Rattus norvegicus C10h5orf15 (Similar to human chromosome 5 open reading frame 15)

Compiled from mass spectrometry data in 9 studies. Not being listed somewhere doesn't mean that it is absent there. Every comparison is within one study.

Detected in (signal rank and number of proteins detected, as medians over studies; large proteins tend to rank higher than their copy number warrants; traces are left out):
* glomerulus	rank 2300 of 6200 (1 study)
* cardiomyocytes	rank 2400 of 4000 (1 study)
* submandibular gland	rank 2700 of 4700 (1 study)
* bone marrow mesenchymal stromal cells	rank 3600 of 7300 (1 study)
* astrocytes	rank 2600 of 3700 (1 study)
* kidney tubules	rank 3300 of 5900 (1 study)
* kidney	rank 4600 of 7600 (2 studies, 4000 to 5300)
* INS-1E cells	rank 5400 of 10000 (1 study)

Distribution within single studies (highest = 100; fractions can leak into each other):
* fractions of INS-1E cells: membranes 100, whole 38, nucleus 29, cytoplasm 7

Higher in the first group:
* angiotumoroid (tumor cells plus microvascular fragments) vs tumor cell spheroid — angiotumoroids of primary rat breast tumor cells co-cultured with adipose-derived microvascular fragments in low-attachment culture vs spheroids of primary rat breast tumor cells grown in low-attachment culture — 1.5x (n=4)

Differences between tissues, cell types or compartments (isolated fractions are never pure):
* cytoplasm vs total lysate — Rattus norvegicus INS-1E cells — 6.9x lower (n=3)
* membrane fraction vs total lysate — Rattus norvegicus INS-1E cells — 2.1x higher (n=3)
* tubules vs glomeruli, after ex vivo perifusion — Rattus norvegicus — 2.4x lower (n=3)